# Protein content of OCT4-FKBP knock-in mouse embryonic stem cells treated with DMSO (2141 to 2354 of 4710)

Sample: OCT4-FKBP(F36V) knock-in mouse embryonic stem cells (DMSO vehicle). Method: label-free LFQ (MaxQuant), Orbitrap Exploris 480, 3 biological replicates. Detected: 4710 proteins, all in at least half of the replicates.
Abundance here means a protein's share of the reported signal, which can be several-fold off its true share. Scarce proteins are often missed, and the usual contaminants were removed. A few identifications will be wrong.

- Arhgap5 – Rho GTPase-activating protein 5 [P97393] — 61 ppm
- Nup188 – Nucleoporin NUP188 [Q6ZQH8] — 61 ppm
- Arfgap1 – ADP-ribosylation factor GTPase-activating protein 1 [Q9EPJ9] — 61 ppm
- Tmem41b – Transmembrane protein 41B [Q8K1A5] — 61 ppm
- Rab5b – Ras-related protein Rab-5B [P61021] — 61 ppm
- Smtnl2 – Smoothelin-like protein 2 [Q8CI12] — 61 ppm
- Sun1 – SUN domain-containing protein 1 [Q9D666] — 61 ppm
- Nanog – Homeobox protein NANOG [Q80Z64] — 60 ppm
- Pitpna – Phosphatidylinositol transfer protein alpha isoform [P53810] — 60 ppm
- Taf7 – Transcription initiation factor TFIID subunit 7 [Q9R1C0] — 60 ppm
- Qrich1 – Transcriptional regulator QRICH1 [Q3UA37] — 60 ppm
- Ppa2 – Inorganic pyrophosphatase 2, mitochondrial [Q91VM9] — 60 ppm
- Smchd1 – Structural maintenance of chromosomes flexible hinge domain-containing protein 1 [Q6P5D8] — 60 ppm
- Otud6b – Deubiquitinase OTUD6B [Q8K2H2] — 60 ppm
- Eif2ak4 – eIF-2-alpha kinase GCN2 [Q9QZ05] — 60 ppm
- Cdc23 – Cell division cycle protein 23 homolog [Q8BGZ4] — 60 ppm
- Cdc34 – Ubiquitin-conjugating enzyme E2 R1 [Q8CFI2] — 60 ppm
- Top3b – DNA topoisomerase 3-beta-1 [Q9Z321] — 60 ppm
- Rab9a – Ras-related protein Rab-9A [Q9R0M6] — 60 ppm
- Rnf114 – E3 ubiquitin-protein ligase RNF114 [Q9ET26] — 60 ppm
- Psrc1 – Proline/serine-rich coiled-coil protein 1 [Q9D0P7] — 60 ppm
- Ndufb10 – NADH dehydrogenase [ubiquinone] 1 beta subcomplex subunit 10 [Q9DCS9] — 60 ppm
- Ppp3ca – Protein phosphatase 3 catalytic subunit alpha [P63328] — 60 ppm
- Hmox2 – Heme oxygenase 2 [O70252] — 60 ppm
- Ndufa11 – NADH dehydrogenase [ubiquinone] 1 alpha subcomplex subunit 11 [Q9D8B4] — 60 ppm, seen in 2 of 3
- Rbm34 – RNA-binding protein 34 [Q8C5L7] — 59 ppm
- Rcor2 – REST corepressor 2 [Q8C796] — 59 ppm
- Prune1 – Exopolyphosphatase PRUNE1 [Q8BIW1] — 59 ppm
- Cnot10 – CCR4-NOT transcription complex subunit 10 [Q8BH15] — 59 ppm
- Rfx1 – MHC class II regulatory factor RFX1 [P48377] — 59 ppm
- Cdc16 – Cell division cycle protein 16 homolog [Q8R349] — 59 ppm
- Tcea3 – Transcription elongation factor A protein 3 [P23881] — 59 ppm
- Ndc1 – Nucleoporin NDC1 [Q8VCB1] — 59 ppm
- Ube4b – Ubiquitin conjugation factor E4 B [Q9ES00] — 59 ppm
- Ttc27 – Tetratricopeptide repeat protein 27 [Q8CD92] — 59 ppm
- Pls3 – Plastin-3 [Q99K51] — 59 ppm
- Ero1a – ERO1-like protein alpha [Q8R180] — 59 ppm
- Fntb – Protein farnesyltransferase subunit beta [Q8K2I1] — 59 ppm
- Rrp15 – RRP15-like protein [Q9CYX7] — 59 ppm
- Dpm3 – Dolichol-phosphate mannosyltransferase subunit 3 [Q9D1Q4] — 59 ppm
- Rbsn – Rabenosyn-5 [Q80Y56] — 59 ppm
- Ylpm1 – YLP motif-containing protein 1 [Q9R0I7] — 59 ppm
- Cd2ap – CD2-associated protein [Q9JLQ0] — 59 ppm
- Cyb5r1 – NADH-cytochrome b5 reductase 1 [Q9DB73] — 59 ppm
- Prkrip1 – PRKR-interacting protein 1 [Q9CWV6] — 59 ppm
- Cbs – Cystathionine beta-synthase [Q91WT9] — 59 ppm
- Aarsd1 – Alanyl-tRNA editing protein Aarsd1 [Q3THG9] — 59 ppm
- Cenpe – Centromere-associated protein E [Q6RT24] — 58 ppm
- Flii – Protein flightless-1 homolog [Q9JJ28] — 58 ppm
- Itpk1 – Inositol-tetrakisphosphate 1-kinase [Q8BYN3] — 58 ppm
- Cggbp1 – CGG triplet repeat-binding protein 1 [Q8BHG9] — 58 ppm
- Dhps – Deoxyhypusine synthase [Q3TXU5] — 58 ppm
- Trmt6 – tRNA (adenine(58)-N(1))-methyltransferase non-catalytic subunit TRM6 [Q8CE96] — 58 ppm
- Ptrh2 – Peptidyl-tRNA hydrolase 2, mitochondrial [Q8R2Y8] — 58 ppm
- Atp5pf – ATP synthase peripheral stalk subunit F6, mitochondrial [P97450] — 58 ppm
- Kdm3b – Lysine-specific demethylase 3B [Q6ZPY7] — 58 ppm
- Nisch – Nischarin [Q80TM9] — 58 ppm
- Nol8 – Nucleolar protein 8 [Q3UHX0] — 58 ppm
- Cdk5 – Cyclin-dependent kinase 5 [P49615] — 58 ppm
- Nsd1 – Histone-lysine N-methyltransferase, H3 lysine-36 specific [O88491] — 58 ppm
- Mapk14 – Mitogen-activated protein kinase 14 [P47811] — 58 ppm
- Tnpo2 – Transportin-2 [Q99LG2] — 58 ppm
- Ints3 – Integrator complex subunit 3 [Q7TPD0] — 58 ppm
- Arl6ip1 – ADP-ribosylation factor-like protein 6-interacting protein 1 [Q9JKW0] — 57 ppm, seen in 2 of 3
- Kif20b – Kinesin-like protein KIF20B [Q80WE4] — 57 ppm
- Sirt1 – NAD-dependent protein deacetylase sirtuin-1 [Q923E4] — 57 ppm
- Cdca8 – Borealin [Q8BHX3] — 57 ppm
- Zc3h4 – Zinc finger CCCH domain-containing protein 4 [Q6ZPZ3] — 57 ppm
- Gdi1 – Rab GDP dissociation inhibitor alpha [P50396] — 57 ppm
- Tfap2c – Transcription factor AP-2 gamma [Q61312] — 57 ppm
- Map2k3 – Dual specificity mitogen-activated protein kinase kinase 3 [O09110] — 57 ppm
- Uap1l1 – UDP-N-acetylhexosamine pyrophosphorylase-like protein 1 [Q3TW96] — 57 ppm
- Cog4 – Conserved oligomeric Golgi complex subunit 4 [Q8R1U1] — 57 ppm
- Msmo1 – Methylsterol monooxygenase 1 [Q9CRA4] — 57 ppm
- C2cd5 – C2 domain-containing protein 5 [Q7TPS5] — 57 ppm
- Pak4 – Serine/threonine-protein kinase PAK 4 [Q8BTW9] — 57 ppm
- Pmm2 – Phosphomannomutase 2 [Q9Z2M7] — 57 ppm
- Ube2c – Ubiquitin-conjugating enzyme E2 C [Q9D1C1] — 57 ppm
- Usp28 – Ubiquitin carboxyl-terminal hydrolase 28 [Q5I043] — 57 ppm
- Ptpn23 – Tyrosine-protein phosphatase non-receptor type 23 [Q6PB44] — 57 ppm
- Hax1 – HCLS1-associated protein X-1 [O35387] — 57 ppm
- Carnmt1 – Carnosine N-methyltransferase [Q80UY1] — 57 ppm
- Cand2 – Cullin-associated NEDD8-dissociated protein 2 [Q6ZQ73] — 57 ppm
- Tbl2 – Transducin beta-like protein 2 [Q9R099] — 57 ppm
- Rpap3 – RNA polymerase II-associated protein 3 [Q9D706] — 57 ppm
- Sars2 – Serine--tRNA ligase, mitochondrial [Q9JJL8] — 57 ppm
- Twf2 – Twinfilin-2 [Q9Z0P5] — 57 ppm
- Cpsf2 – Cleavage and polyadenylation specificity factor subunit 2 [O35218] — 57 ppm
- Pcnt – Pericentrin [P48725] — 57 ppm
- Echdc2 – Enoyl-CoA hydratase domain-containing protein 2, mitochondrial [Q3TLP5] — 57 ppm
- Ccnh – Cyclin-H [Q61458] — 57 ppm
- Eri1 – 3'-5' exoribonuclease 1 [Q7TMF2] — 57 ppm
- Ipo4 – Importin-4 [Q8VI75] — 57 ppm
- Osgep – tRNA N6-adenosine threonylcarbamoyltransferase [Q8BWU5] — 57 ppm
- Ghitm – Growth hormone-inducible transmembrane protein [Q91VC9] — 57 ppm
- Tdrd12 – Putative ATP-dependent RNA helicase TDRD12 [Q9CWU0] — 57 ppm
- Mpi – Mannose-6-phosphate isomerase [Q924M7] — 56 ppm
- Get4 – Golgi to ER traffic protein 4 homolog [Q9D1H7] — 56 ppm
- Thoc2 – THO complex subunit 2 [B1AZI6] — 56 ppm
- Nsdhl – Sterol-4-alpha-carboxylate 3-dehydrogenase, decarboxylating [Q9R1J0] — 56 ppm
- Mrps23 – Small ribosomal subunit protein mS23 [Q8VE22] — 56 ppm
- Crkl – Crk-like protein [P47941] — 56 ppm
- Ndufb6 – NADH dehydrogenase [ubiquinone] 1 beta subcomplex subunit 6 [Q3UIU2] — 56 ppm
- Incenp – Inner centromere protein [Q9WU62] — 56 ppm
- Rbm12 – RNA-binding protein 12 [Q8R4X3] — 56 ppm
- Clptm1 – Putative lipid scramblase CLPTM1 [Q8VBZ3] — 56 ppm
- Gaa – Lysosomal alpha-glucosidase [P70699] — 56 ppm
- Cers2 – Ceramide synthase 2 [Q924Z4] — 56 ppm
- Pnpt1 – Polyribonucleotide nucleotidyltransferase 1, mitochondrial [Q8K1R3] — 56 ppm
- Ints1 – Integrator complex subunit 1 [Q6P4S8] — 56 ppm
- Ddx49 – Probable ATP-dependent RNA helicase DDX49 [Q4FZF3] — 56 ppm
- Apeh – Acylamino-acid-releasing enzyme [Q8R146] — 56 ppm
- Phf6 – PHD finger protein 6 [Q9D4J7] — 56 ppm
- Pgm1 – Phosphoglucomutase-1 [Q9D0F9] — 56 ppm
- Helb – DNA helicase B [Q6NVF4] — 56 ppm
- Mrps25 – Small ribosomal subunit protein mS25 [Q9D125] — 55 ppm
- Mapkapk5 – MAP kinase-activated protein kinase 5 [O54992] — 55 ppm
- Pcmt1 – Protein-L-isoaspartate(D-aspartate) O-methyltransferase [P23506] — 55 ppm
- Pop4 – Ribonuclease P protein subunit p29 [Q9CR08] — 55 ppm
- Ascc3 – Activating signal cointegrator 1 complex subunit 3 [E9PZJ8] — 55 ppm
- Ppp1r8 – Nuclear inhibitor of protein phosphatase 1 [Q8R3G1] — 55 ppm
- Ska2 – SKA complex subunit 2 [Q9CR46] — 55 ppm
- Bacc1 – BPTF-associated chromatin complex component 1 [Q9DCT6] — 55 ppm
- Dido1 – Death-inducer obliterator 1 [Q8C9B9] — 55 ppm
- Cfap20 – Cilia- and flagella-associated protein 20 [Q8BTU1] — 55 ppm
- Parn – Poly(A)-specific ribonuclease PARN [Q8VDG3] — 55 ppm
- Prp4k – Serine/threonine-protein kinase PRP4 homolog [Q61136] — 55 ppm
- Tefm – Transcription elongation factor, mitochondrial [Q5SSK3] — 55 ppm
- Ube3a – Ubiquitin-protein ligase E3A [O08759] — 55 ppm
- Zcchc8 – Zinc finger CCHC domain-containing protein 8 [Q9CYA6] — 55 ppm
- Tmem165 – Putative divalent cation/proton antiporter TMEM165 [P52875] — 55 ppm
- Srp14 – Signal recognition particle 14 kDa protein [P16254] — 55 ppm
- Znf593 – Zinc finger protein 593 [Q9DB42] — 55 ppm
- Nmd3 – 60S ribosomal export protein NMD3 [Q99L48] — 55 ppm
- Polr1e – DNA-directed RNA polymerase I subunit RPA49 [Q8K202] — 55 ppm
- Trh – Pro-thyrotropin-releasing hormone [Q62361] — 55 ppm
- Rpf1 – Ribosome production factor 1 [Q7TND5] — 55 ppm
- Chd1 – Chromodomain-helicase-DNA-binding protein 1 [P40201] — 54 ppm
- Cox6a1 – Cytochrome c oxidase subunit 6A1, mitochondrial [P43024] — 54 ppm, seen in 2 of 3
- Mrps6 – Small ribosomal subunit protein bS6m [P58064] — 54 ppm
- Gab1 – GRB2-associated-binding protein 1 [Q9QYY0] — 54 ppm
- Mphosph6 – M-phase phosphoprotein 6 [Q9D1Q1] — 54 ppm
- Abi1 – Abl interactor 1 [Q8CBW3] — 54 ppm
- Gins2 – DNA replication complex GINS protein PSF2 [Q9D600] — 54 ppm
- Ggct – Gamma-glutamylcyclotransferase [Q9D7X8] — 54 ppm
- Mrps5 – Small ribosomal subunit protein uS5m [Q99N87] — 54 ppm
- Pold3 – DNA polymerase delta subunit 3 [Q9EQ28] — 54 ppm
- Psmf1 – Proteasome inhibitor PI31 subunit [Q8BHL8] — 54 ppm
- Arhgef2 – Rho guanine nucleotide exchange factor 2 [Q60875] — 54 ppm
- Wdr26 – WD repeat-containing protein 26 [Q8C6G8] — 54 ppm
- Nelfb – Negative elongation factor B [Q8C4Y3] — 54 ppm
- Thoc7 – THO complex subunit 7 homolog [Q7TMY4] — 54 ppm
- Ptpn1 – Tyrosine-protein phosphatase non-receptor type 1 [P35821] — 54 ppm
- Cc2d1b – Coiled-coil and C2 domain-containing protein 1B [Q8BRN9] — 54 ppm
- Mms19 – MMS19 nucleotide excision repair protein homolog [Q9D071] — 54 ppm
- Dppa2 – Developmental pluripotency-associated protein 2 [Q9CWH0] — 54 ppm
- Tm9sf4 – Transmembrane 9 superfamily member 4 [Q8BH24] — 54 ppm
- Atp2b1 – Plasma membrane calcium-transporting ATPase 1 [G5E829] — 54 ppm
- Tet1 – Methylcytosine dioxygenase TET1 [Q3URK3] — 54 ppm
- Pgrmc1 – Membrane-associated progesterone receptor component 1 [O55022] — 54 ppm
- Pdia5 – Protein disulfide-isomerase A5 [Q921X9] — 54 ppm
- Agrn – Agrin [A2ASQ1] — 54 ppm
- Utp11 – Probable U3 small nucleolar RNA-associated protein 11 [Q9CZJ1] — 54 ppm
- Purb – Transcriptional regulator protein Pur-beta [O35295] — 54 ppm
- Rnf213 – E3 ubiquitin-protein ligase RNF213 [E9Q555] — 54 ppm
- Mrpl13 – Large ribosomal subunit protein uL13m [Q9D1P0] — 54 ppm
- Zc3hav1 – Zinc finger CCCH-type antiviral protein 1 [Q3UPF5] — 54 ppm
- Thoc1 – THO complex subunit 1 [Q8R3N6] — 54 ppm
- Clpx – ATP-dependent clpX-like chaperone, mitochondrial [Q9JHS4] — 54 ppm
- Anxa5 – Annexin A5 [P48036] — 54 ppm
- Rad18 – E3 ubiquitin-protein ligase RAD18 [Q9QXK2] — 54 ppm
- Creld2 – Protein disulfide isomerase Creld2 [Q9CYA0] — 54 ppm
- Cast – Calpastatin [P51125] — 54 ppm
- Tipin – TIMELESS-interacting protein [Q91WA1] — 54 ppm
- Atp5mg – ATP synthase F(0) complex subunit g, mitochondrial [Q9CPQ8] — 53 ppm, seen in 2 of 3
- Vamp8 – Vesicle-associated membrane protein 8 [O70404] — 53 ppm
- Polr1g – DNA-directed RNA polymerase I subunit RPA34 [Q76KJ5] — 53 ppm
- Sptlc2 – Serine palmitoyltransferase 2 [P97363] — 53 ppm
- Tmod3 – Tropomodulin-3 [Q9JHJ0] — 53 ppm
- Gtpbp1 – GTP-binding protein 1 [O08582] — 53 ppm
- Niban2 – Protein Niban 2 [Q8R1F1] — 53 ppm
- Bcl2l14 – Apoptosis facilitator Bcl-2-like protein 14 [Q9CPT0] — 53 ppm
- Erp29 – Endoplasmic reticulum resident protein 29 [P57759] — 53 ppm
- Mff – Mitochondrial fission factor [Q6PCP5] — 53 ppm
- Add1 – Alpha-adducin [Q9QYC0] — 53 ppm
- Orc6 – Origin recognition complex subunit 6 [Q9WUJ8] — 53 ppm
- Mapk3 – Mitogen-activated protein kinase 3 [Q63844] — 53 ppm
- Gnpat – Dihydroxyacetone phosphate acyltransferase [P98192] — 53 ppm
- Kri1 – Protein KRI1 homolog [Q8VDQ9] — 53 ppm
- Ccdc43 – Coiled-coil domain-containing protein 43 [Q9CR29] — 53 ppm
- Thoc6 – THO complex subunit 6 homolog [Q5U4D9] — 53 ppm
- Iws1 – Protein IWS1 homolog [Q8C1D8] — 53 ppm
- Zfp57 – Zinc finger protein 57 [Q8C6P8] — 53 ppm
- Mrps7 – Small ribosomal subunit protein uS7m [Q80X85] — 53 ppm
- Ergic3 – Endoplasmic reticulum-Golgi intermediate compartment protein 3 [Q9CQE7] — 53 ppm
- Gjb3 – Gap junction beta-3 protein [P28231] — 53 ppm
- Srsf4 – Serine/arginine-rich splicing factor 4 [Q8VE97] — 53 ppm
- Dhx30 – ATP-dependent RNA helicase DHX30 [Q99PU8] — 53 ppm
- Elavl2/Elavl4 – ELAV-like protein 2 [Q60899] — 53 ppm
- Utp23 – rRNA-processing protein UTP23 homolog [Q9CX11] — 53 ppm
- Bckdha – 2-oxoisovalerate dehydrogenase subunit alpha, mitochondrial [P50136] — 53 ppm
- Fto – Alpha-ketoglutarate-dependent dioxygenase FTO [Q8BGW1] — 53 ppm
- Csnk1d – Casein kinase I isoform delta [Q9DC28] — 53 ppm
- Mcts1 – Malignant T-cell-amplified sequence 1 [Q9DB27] — 53 ppm
- Washc2 – WASH complex subunit 2 [Q6PGL7] — 52 ppm
- Abcb7 – Iron-sulfur clusters transporter ABCB7, mitochondrial [Q61102] — 52 ppm
- Paf1 – RNA polymerase II-associated factor 1 homolog [Q8K2T8] — 52 ppm
- Dhx8 – ATP-dependent RNA helicase DHX8 [A2A4P0] — 52 ppm
- Slc7a1 – High affinity cationic amino acid transporter 1 [Q09143] — 52 ppm
- Dcaf7 – DDB1- and CUL4-associated factor 7 [P61963] — 52 ppm
- Ccnt2 – Cyclin-T2 [Q7TQK0] — 52 ppm
- Dnajc5 – DnaJ homolog subfamily C member 5 [P60904] — 52 ppm
- Apobec3 – DNA dC->dU-editing enzyme APOBEC-3 [Q99J72] — 52 ppm
- Sdad1 – Protein SDA1 homolog [Q80UZ2] — 52 ppm